RPT4 – 26S proteasome subunit RPT4, Saccharomyces cerevisiae

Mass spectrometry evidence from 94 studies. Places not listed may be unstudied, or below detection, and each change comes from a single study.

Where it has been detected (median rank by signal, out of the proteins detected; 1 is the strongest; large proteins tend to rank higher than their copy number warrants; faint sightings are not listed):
- meiotic cells [rank 300 of 2600 (1 study)]
- cultured cells [rank 580 of 3000 (86 studies, middle half 470 to 710)]
- colonies [rank 800 of 2500 (1 study)]

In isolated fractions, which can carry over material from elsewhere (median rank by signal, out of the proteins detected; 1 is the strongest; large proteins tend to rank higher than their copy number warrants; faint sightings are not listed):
- cultured cells, ribosomes [rank 320 of 1900 (1 study)]
- cultured cells, carbonate-washed membranes [rank 400 of 2900 (1 study)]
- cultured cells, nucleus [rank 480 of 3400 (2 studies, 250 to 710)]
- cultured cells, crude membranes [rank 580 of 3500 (1 study)]
- cultured cells, soluble fraction [rank 550 of 2700 (1 study)]
- cultured cells, cytosol [rank 620 of 2600 (1 study)]
- cultured cells, chromatin [rank 840 of 4300 (2 studies, 640 to 1000)]
- cultured cells, insoluble fraction [rank 840 of 3300 (1 study)]

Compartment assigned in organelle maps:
- proteasome [yeast cells]

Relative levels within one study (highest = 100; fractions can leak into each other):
- fractions of cultured cells: cytosol 100, 1,000 g pellet 69, 3,000 g pellet 55, 6,000 g pellet 40, down to 78,000 g pellet 21

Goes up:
- 10 h vs 0 h in sporulation medium — diploid SK1 budding yeast cells — 1.7× (n=3)

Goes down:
- 42 °C for 60 min vs 25 °C, Hsf1-depleted Msn2/4-deleted cells — Saccharomyces cerevisiae cells — 1.5× (n=3)

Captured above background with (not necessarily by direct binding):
- Mcm4-GFP pull-down vs untagged control, both untreated — GFP-trap pull-downs from Saccharomyces cerevisiae W303 cells — 5.8× (n=4)
- Mcm4-GFP pull-down vs untagged control, both with MMS — GFP-trap pull-downs from Saccharomyces cerevisiae W303 cells — 3.6× (n=3)